Title: crybb1l2 Crystallin, beta B1,-like 2, Danio rerio

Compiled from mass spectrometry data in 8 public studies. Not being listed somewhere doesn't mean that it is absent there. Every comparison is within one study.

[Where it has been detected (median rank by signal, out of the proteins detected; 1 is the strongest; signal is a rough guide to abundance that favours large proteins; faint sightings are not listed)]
eye | #24 of 1700 (2 studies, 19 to 29)
larva | #140 of 3700 (2 studies, 38 to 240)
embryo | #110 of 1500 (3 studies, 65 to 210)

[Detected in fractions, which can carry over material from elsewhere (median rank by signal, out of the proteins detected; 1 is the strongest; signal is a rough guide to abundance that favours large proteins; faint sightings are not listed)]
lens, nucleus | #15 of 1500 (1 study)
lens, cortex | #20 of 1600 (1 study)

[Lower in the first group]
eif2b3 knockout vs wild type, in deyolked whole zebrafish larvae: 1.8x (n=3)